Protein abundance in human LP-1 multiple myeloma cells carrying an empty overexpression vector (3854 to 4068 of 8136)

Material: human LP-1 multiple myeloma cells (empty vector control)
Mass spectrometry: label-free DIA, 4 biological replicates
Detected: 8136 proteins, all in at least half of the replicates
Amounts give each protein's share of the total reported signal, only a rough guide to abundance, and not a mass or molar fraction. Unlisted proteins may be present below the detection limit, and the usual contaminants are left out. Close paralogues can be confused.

| Rank | Gene | Protein name | Amount (ppm) | Detected in |
| --- | --- | --- | --- | --- |
| 3854 | MED11 | Mediator of RNA polymerase II transcription subunit 11 | 24 | 4/4 |
| 3855 | WAPL | Wings apart-like protein homolog | 24 | 4/4 |
| 3856 | TAPBPL | Tapasin-related protein | 24 | 4/4 |
| 3857 | BAG5 | BAG family molecular chaperone regulator 5 | 24 | 4/4 |
| 3858 | GPN1 | GPN-loop GTPase 1 | 24 | 4/4 |
| 3859 | SFSWAP | Splicing factor, suppressor of white-apricot homolog | 24 | 4/4 |
| 3860 | PTER | N-acetyltaurine hydrolase | 24 | 4/4 |
| 3861 | YAF2 | YY1-associated factor 2 | 24 | 4/4 |
| 3862 | SRA1 | Steroid receptor RNA activator 1 | 24 | 4/4 |
| 3863 | STXBP2 | Syntaxin-binding protein 2 | 24 | 4/4 |
| 3864 | RSBN1L | Lysine-specific demethylase RSBN1L | 24 | 4/4 |
| 3865 | GTPBP3 | 5-taurinomethyluridine-[tRNA] synthase subunit GTPB3, mitochondrial | 24 | 4/4 |
| 3866 | WDR7 | WD repeat-containing protein 7 | 24 | 4/4 |
| 3867 | SERPINI1 | Neuroserpin | 24 | 4/4 |
| 3868 | GOLM1 | Golgi membrane protein 1 | 24 | 4/4 |
| 3869 | POP4 | Ribonuclease P protein subunit p29 | 24 | 4/4 |
| 3870 | SMURF1 | E3 ubiquitin-protein ligase SMURF1 | 24 | 4/4 |
| 3871 | MRPL32 | Large ribosomal subunit protein bL32m | 24 | 4/4 |
| 3872 | TAF10 | Transcription initiation factor TFIID subunit 10 | 24 | 4/4 |
| 3873 | PIK3R4 | Phosphoinositide 3-kinase regulatory subunit 4 | 24 | 4/4 |
| 3874 | TMX2 | Thioredoxin-related transmembrane protein 2 | 24 | 4/4 |
| 3875 | ACTR6 | Actin-related protein 6 | 24 | 4/4 |
| 3876 | PLCB3 | 1-phosphatidylinositol 4,5-bisphosphate phosphodiesterase beta-3 | 24 | 4/4 |
| 3877 | PRKAG1 | 5'-AMP-activated protein kinase subunit gamma-1 | 24 | 4/4 |
| 3878 | PRIM1 | DNA primase small subunit | 24 | 4/4 |
| 3879 | BMP2K | BMP-2-inducible protein kinase | 24 | 4/4 |
| 3880 | EIF4ENIF1 | Eukaryotic translation initiation factor 4E transporter | 24 | 4/4 |
| 3881 | RELB | Transcription factor RelB | 24 | 4/4 |
| 3882 | SPIN1 | Spindlin-1 | 24 | 4/4 |
| 3883 | MYCBP2 | E3 ubiquitin-protein ligase MYCBP2 | 24 | 4/4 |
| 3884 | RAB4B | Ras-related protein Rab-4B | 24 | 4/4 |
| 3885 | PITHD1 | PITH domain-containing protein 1 | 24 | 4/4 |
| 3886 | AKAP11 | A-kinase anchor protein 11 | 24 | 4/4 |
| 3887 | PPP2CB | Serine/threonine-protein phosphatase 2A catalytic subunit beta isoform | 24 | 4/4 |
| 3888 | TJP2 | Tight junction protein 2 | 24 | 4/4 |
| 3889 | DPF3 | Zinc finger protein DPF3 | 24 | 4/4 |
| 3890 | GABARAP | Gamma-aminobutyric acid receptor-associated protein | 24 | 4/4 |
| 3891 | NVL | Nuclear valosin-containing protein-like | 24 | 4/4 |
| 3892 | GATB | Glutamyl-tRNA(Gln) amidotransferase subunit B, mitochondrial | 24 | 4/4 |
| 3893 | COMMD3 | COMM domain-containing protein 3 | 24 | 4/4 |
| 3894 | MYSM1 | Deubiquitinase MYSM1 | 24 | 4/4 |
| 3895 | DPH5 | Diphthine methyl ester synthase | 24 | 4/4 |
| 3896 | GNB1L | Guanine nucleotide-binding protein subunit beta-like protein 1 | 24 | 4/4 |
| 3897 | COX20 | Cytochrome c oxidase assembly protein COX20, mitochondrial | 24 | 4/4 |
| 3898 | GPX4 | Phospholipid hydroperoxide glutathione peroxidase GPX4 | 24 | 4/4 |
| 3899 | ANAPC1 | Anaphase-promoting complex subunit 1 | 24 | 4/4 |
| 3900 | ELAVL2 | ELAV-like protein 2 | 24 | 4/4 |
| 3901 | CC2D1B | Coiled-coil and C2 domain-containing protein 1B | 24 | 4/4 |
| 3902 | CRYZL1 | Quinone oxidoreductase-like protein 1 | 24 | 4/4 |
| 3903 | C2orf49 | Ashwin | 24 | 4/4 |
| 3904 | PRRC2B | Protein PRRC2B | 24 | 4/4 |
| 3905 | ADO | 2-aminoethanethiol dioxygenase | 24 | 4/4 |
| 3906 | MAN1A1 | Mannosyl-oligosaccharide 1,2-alpha-mannosidase IA | 24 | 4/4 |
| 3907 | PCLAF | PCNA-associated factor | 24 | 4/4 |
| 3908 | XPO6 | Exportin-6 | 24 | 4/4 |
| 3909 | MINPP1 | Multiple inositol polyphosphate phosphatase 1 | 24 | 4/4 |
| 3910 | TTLL5 | Tubulin polyglutamylase TTLL5 | 24 | 2/4 |
| 3911 | RAP2B | Ras-related protein Rap-2b | 24 | 4/4 |
| 3912 | RAF1 | RAF proto-oncogene serine/threonine-protein kinase | 24 | 4/4 |
| 3913 | GINS1 | DNA replication complex GINS protein PSF1 | 24 | 4/4 |
| 3914 | SETDB1 | Histone-lysine N-methyltransferase SETDB1 | 24 | 4/4 |
| 3915 | AACS | Acetoacetyl-CoA synthetase | 24 | 4/4 |
| 3916 | CORO1B | Coronin-1B | 24 | 4/4 |
| 3917 | AKAP10 | A-kinase anchor protein 10, mitochondrial | 23 | 4/4 |
| 3918 | MACC1 | Metastasis-associated in colon cancer protein 1 | 23 | 4/4 |
| 3919 | ORC4 | Origin recognition complex subunit 4 | 23 | 4/4 |
| 3920 | COQ9 | Ubiquinone biosynthesis protein COQ9, mitochondrial | 23 | 4/4 |
| 3921 | IREB2 | Iron-responsive element-binding protein 2 | 23 | 4/4 |
| 3922 | GCAT | 2-amino-3-ketobutyrate coenzyme A ligase, mitochondrial | 23 | 4/4 |
| 3923 | AKNA | Microtubule organization protein AKNA | 23 | 4/4 |
| 3924 | MED24 | Mediator of RNA polymerase II transcription subunit 24 | 23 | 4/4 |
| 3925 | RAB22A | Ras-related protein Rab-22A | 23 | 4/4 |
| 3926 | FAH | Fumarylacetoacetase | 23 | 4/4 |
| 3927 | TRAF3IP3 | TRAF3-interacting JNK-activating modulator | 23 | 4/4 |
| 3928 | TMEM33 | Transmembrane protein 33 | 23 | 4/4 |
| 3929 | PRAF2 | PRA1 family protein 2 | 23 | 4/4 |
| 3930 | MTERF3 | Transcription termination factor 3, mitochondrial | 23 | 4/4 |
| 3931 | MAPK8IP3 | C-Jun-amino-terminal kinase-interacting protein 3 | 23 | 4/4 |
| 3932 | NCSTN | Nicastrin | 23 | 4/4 |
| 3933 | PPP1R21 | Protein phosphatase 1 regulatory subunit 21 | 23 | 4/4 |
| 3934 | ACBD5 | Acyl-CoA-binding domain-containing protein 5 | 23 | 4/4 |
| 3935 | UQCC6 | Ubiquinol-cytochrome c reductase complex assembly factor 6 | 23 | 4/4 |
| 3936 | NIBAN2 | Protein Niban 2 | 23 | 4/4 |
| 3937 | MIPEP | Mitochondrial intermediate peptidase | 23 | 4/4 |
| 3938 | LAX1 | Lymphocyte transmembrane adapter 1 | 23 | 4/4 |
| 3939 | PARP10 | Protein mono-ADP-ribosyltransferase PARP10 | 23 | 4/4 |
| 3940 | ZNF609 | Zinc finger protein 609 | 23 | 4/4 |
| 3941 | ANGPTL4 | Angiopoietin-related protein 4 | 23 | 4/4 |
| 3942 | MMTAG2 | Multiple myeloma tumor-associated protein 2 | 23 | 4/4 |
| 3943 | USP11 | Ubiquitin carboxyl-terminal hydrolase 11 | 23 | 4/4 |
| 3944 | ARID1B | AT-rich interactive domain-containing protein 1B | 23 | 4/4 |
| 3945 | RPP38 | Ribonuclease P protein subunit p38 | 23 | 4/4 |
| 3946 | SDAD1 | Protein SDA1 homolog | 23 | 4/4 |
| 3947 | LMAN2L | VIP36-like protein | 23 | 4/4 |
| 3948 | TRIM32 | E3 ubiquitin-protein ligase TRIM32 | 23 | 4/4 |
| 3949 | KCTD12 | BTB/POZ domain-containing protein KCTD12 | 23 | 4/4 |
| 3950 | WDR55 | WD repeat-containing protein 55 | 23 | 4/4 |
| 3951 | NFKBIA | NF-kappa-B inhibitor alpha | 23 | 4/4 |
| 3952 | RHOT1 | Mitochondrial Rho GTPase 1 | 23 | 4/4 |
| 3953 | PPP4R1 | Serine/threonine-protein phosphatase 4 regulatory subunit 1 | 23 | 4/4 |
| 3954 | SPTBN2 | Spectrin beta chain, non-erythrocytic 2 | 23 | 4/4 |
| 3955 | CHMP2B | Charged multivesicular body protein 2b | 23 | 4/4 |
| 3956 | YTHDF1 | YTH domain-containing family protein 1 | 23 | 4/4 |
| 3957 | AVEN | Cell death regulator Aven | 23 | 4/4 |
| 3958 | FCF1 | rRNA-processing protein FCF1 homolog | 23 | 4/4 |
| 3959 | GINS3 | DNA replication complex GINS protein PSF3 | 23 | 4/4 |
| 3960 | UBE2A | Ubiquitin-conjugating enzyme E2 A | 23 | 4/4 |
| 3961 | MRPL48 | Large ribosomal subunit protein mL48 | 23 | 4/4 |
| 3962 | PINX1 | PIN2/TERF1-interacting telomerase inhibitor 1 | 23 | 4/4 |
| 3963 | PSMG4 | Proteasome assembly chaperone 4 | 23 | 4/4 |
| 3964 | MLF2 | Myeloid leukemia factor 2 | 23 | 4/4 |
| 3965 | KAT8 | Histone acetyltransferase KAT8 | 23 | 4/4 |
| 3966 | TRAPPC5 | Trafficking protein particle complex subunit 5 | 23 | 4/4 |
| 3967 | TMED8 | Protein TMED8 | 23 | 4/4 |
| 3968 | TTN | Titin | 23 | 4/4 |
| 3969 | INTS7 | Integrator complex subunit 7 | 23 | 4/4 |
| 3970 | TMEM68 | DGAT1/2-independent enzyme synthesizing storage lipids | 23 | 4/4 |
| 3971 | CBX8 | Chromobox protein homolog 8 | 23 | 4/4 |
| 3972 | VCL | Vinculin | 23 | 4/4 |
| 3973 | ESYT2 | Extended synaptotagmin-2 | 23 | 4/4 |
| 3974 | EFL1 | Elongation factor-like GTPase 1 | 23 | 4/4 |
| 3975 | PALLD | Palladin | 23 | 4/4 |
| 3976 | GPATCH1 | G patch domain-containing protein 1 | 23 | 4/4 |
| 3977 | UBE2J1 | Ubiquitin-conjugating enzyme E2 J1 | 23 | 4/4 |
| 3978 | RABGGTB | Geranylgeranyl transferase type-2 subunit beta | 23 | 4/4 |
| 3979 | TGFB1 | Transforming growth factor beta-1 proprotein | 23 | 4/4 |
| 3980 | CCP110 | Centriolar coiled-coil protein of 110 kDa | 23 | 4/4 |
| 3981 | MINK1 | Misshapen-like kinase 1 | 23 | 4/4 |
| 3982 | COQ3 | Ubiquinone biosynthesis O-methyltransferase, mitochondrial | 23 | 4/4 |
| 3983 | DPY19L1 | Protein C-mannosyl-transferase DPY19L1 | 23 | 4/4 |
| 3984 | CAMSAP1 | Calmodulin-regulated spectrin-associated protein 1 | 23 | 4/4 |
| 3985 | LHPP | Phospholysine phosphohistidine inorganic pyrophosphate phosphatase | 23 | 4/4 |
| 3986 | ACP6 | Lysophosphatidic acid phosphatase type 6 | 23 | 4/4 |
| 3987 | HYCC2 | Hyccin 2 | 23 | 4/4 |
| 3988 | SORL1 | Sortilin-related receptor | 23 | 4/4 |
| 3989 | NFIC | Nuclear factor 1 C-type | 23 | 4/4 |
| 3990 | NTMT1 | N-terminal Xaa-Pro-Lys N-methyltransferase 1 | 23 | 4/4 |
| 3991 | ATG7 | Ubiquitin-like modifier-activating enzyme ATG7 | 23 | 4/4 |
| 3992 | SNAPC4 | snRNA-activating protein complex subunit 4 | 23 | 4/4 |
| 3993 | GMNN | Geminin | 23 | 4/4 |
| 3994 | LEMD3 | Inner nuclear membrane protein Man1 | 23 | 4/4 |
| 3995 | CHDH | Choline dehydrogenase, mitochondrial | 23 | 4/4 |
| 3996 | HEXIM2 | Protein HEXIM2 | 23 | 4/4 |
| 3997 | FTH1 | Ferritin heavy chain | 23 | 4/4 |
| 3998 | ERBIN | Erbin | 23 | 4/4 |
| 3999 | ZFP64 | Zinc finger protein 64 | 23 | 4/4 |
| 4000 | DNAH8 | Dynein axonemal heavy chain 8 | 23 | 4/4 |
| 4001 | UTP25 | U3 small nucleolar RNA-associated protein 25 homolog | 23 | 4/4 |
| 4002 | ATXN7L3B | Ataxin-7-like protein 3B | 23 | 4/4 |
| 4003 | CARMIL1 | F-actin-uncapping protein LRRC16A | 23 | 4/4 |
| 4004 | RTL8C | Retrotransposon Gag-like protein 8C | 23 | 4/4 |
| 4005 | PPP2R5E | Serine/threonine-protein phosphatase 2A 56 kDa regulatory subunit epsilon isoform | 23 | 4/4 |
| 4006 | GAK | Cyclin-G-associated kinase | 23 | 4/4 |
| 4007 | TSR3 | 18S rRNA aminocarboxypropyltransferase | 23 | 4/4 |
| 4008 | TAF4 | Transcription initiation factor TFIID subunit 4 | 23 | 4/4 |
| 4009 | ZBTB21 | Zinc finger and BTB domain-containing protein 21 | 23 | 4/4 |
| 4010 | DAXX | Death domain-associated protein 6 | 23 | 4/4 |
| 4011 | TMEM165 | Putative divalent cation/proton antiporter TMEM165 | 23 | 4/4 |
| 4012 | DNLZ | DNL-type zinc finger protein | 22 | 4/4 |
| 4013 | NT5DC2 | 5'-nucleotidase domain-containing protein 2 | 22 | 4/4 |
| 4014 | VAMP7 | Vesicle-associated membrane protein 7 | 22 | 4/4 |
| 4015 | HIP1R | Huntingtin-interacting protein 1-related protein | 22 | 4/4 |
| 4016 | CXXC1 | CXXC-type zinc finger protein 1 | 22 | 4/4 |
| 4017 | TAF6L | TAF6-like RNA polymerase II p300/CBP-associated factor-associated factor 65 kDa subunit 6L | 22 | 4/4 |
| 4018 | STING1 | Stimulator of interferon genes protein | 22 | 4/4 |
| 4019 | HS1BP3 | HCLS1-binding protein 3 | 22 | 4/4 |
| 4020 | SETMAR | Histone-lysine N-methyltransferase SETMAR | 22 | 4/4 |
| 4021 | BAK1 | Bcl-2 homologous antagonist/killer | 22 | 4/4 |
| 4022 | COG6 | Conserved oligomeric Golgi complex subunit 6 | 22 | 4/4 |
| 4023 | TXLNG | Gamma-taxilin | 22 | 4/4 |
| 4024 | NCKAP1 | Nck-associated protein 1 | 22 | 4/4 |
| 4025 | SLU7 | Pre-mRNA-splicing factor SLU7 | 22 | 4/4 |
| 4026 | POLR3B | DNA-directed RNA polymerase III subunit RPC2 | 22 | 4/4 |
| 4027 | ZBTB7A | Zinc finger and BTB domain-containing protein 7A | 22 | 4/4 |
| 4028 | VPS18 | Vacuolar protein sorting-associated protein 18 homolog | 22 | 4/4 |
| 4029 | HIRA | Protein HIRA | 22 | 4/4 |
| 4030 | ZGPAT | Zinc finger CCCH-type with G patch domain-containing protein | 22 | 4/4 |
| 4031 | IL2RG | Cytokine receptor common subunit gamma | 22 | 4/4 |
| 4032 | SCAMP4 | Secretory carrier-associated membrane protein 4 | 22 | 4/4 |
| 4033 | INTS12 | Integrator complex subunit 12 | 22 | 4/4 |
| 4034 | EIF2AK4 | eIF-2-alpha kinase GCN2 | 22 | 4/4 |
| 4035 | P3H1 | Prolyl 3-hydroxylase 1 | 22 | 4/4 |
| 4036 | MARS2 | Methionine--tRNA ligase, mitochondrial | 22 | 4/4 |
| 4037 | LENG9 | Leukocyte receptor cluster member 9 | 22 | 4/4 |
| 4038 | TELO2 | Telomere length regulation protein TEL2 homolog | 22 | 4/4 |
| 4039 | RANBP10 | Ran-binding protein 10 | 22 | 4/4 |
| 4040 | ARMC8 | Armadillo repeat-containing protein 8 | 22 | 4/4 |
| 4041 | MPRIP | Myosin phosphatase Rho-interacting protein | 22 | 4/4 |
| 4042 | SRF | Serum response factor | 22 | 4/4 |
| 4043 | TRAPPC2L | Trafficking protein particle complex subunit 2-like protein | 22 | 4/4 |
| 4044 | DDHD2 | Triacylglycerol hydrolase DDHD2 | 22 | 4/4 |
| 4045 | TRAPPC13 | Trafficking protein particle complex subunit 13 | 22 | 4/4 |
| 4046 | ABCC1 | Multidrug resistance-associated protein 1 | 22 | 4/4 |
| 4047 | KLC4 | Kinesin light chain 4 | 22 | 4/4 |
| 4048 | TTK | Dual specificity protein kinase TTK | 22 | 4/4 |
| 4049 | ACADS | Short-chain specific acyl-CoA dehydrogenase, mitochondrial | 22 | 4/4 |
| 4050 | MCM3AP | Germinal-center associated nuclear protein | 22 | 4/4 |
| 4051 | LZTFL1 | Leucine zipper transcription factor-like protein 1 | 22 | 4/4 |
| 4052 | BRAP | BRCA1-associated protein | 22 | 4/4 |
| 4053 | ACSL5 | Long-chain-fatty-acid--CoA ligase 5 | 22 | 4/4 |
| 4054 | BPHL | Serine hydrolase BPHL | 22 | 4/4 |
| 4055 | RECQL5 | ATP-dependent DNA helicase Q5 | 22 | 4/4 |
| 4056 | MTRR | Methionine synthase reductase | 22 | 4/4 |
| 4057 | ATPAF1 | ATP synthase mitochondrial F1 complex assembly factor 1 | 22 | 4/4 |
| 4058 | USP8 | Ubiquitin carboxyl-terminal hydrolase 8 | 22 | 4/4 |
| 4059 | BHLHE40 | Class E basic helix-loop-helix protein 40 | 22 | 4/4 |
| 4060 | PARD3 | Partitioning defective 3 homolog | 22 | 4/4 |
| 4061 | PANK4 | 4'-phosphopantetheine phosphatase | 22 | 4/4 |
| 4062 | SURF2 | Surfeit locus protein 2 | 22 | 4/4 |
| 4063 | MAU2 | MAU2 chromatid cohesion factor homolog | 22 | 4/4 |
| 4064 | ATP2B4 | Plasma membrane calcium-transporting ATPase 4 | 22 | 4/4 |
| 4065 | RIOK2 | Serine/threonine-protein kinase RIO2 | 22 | 4/4 |
| 4066 | VPS37B | Vacuolar protein sorting-associated protein 37B | 22 | 4/4 |
| 4067 | VIPAS39 | Spermatogenesis-defective protein 39 homolog | 22 | 4/4 |
| 4068 | BLOC1S2 | Biogenesis of lysosome-related organelles complex 1 subunit 2 | 22 | 4/4 |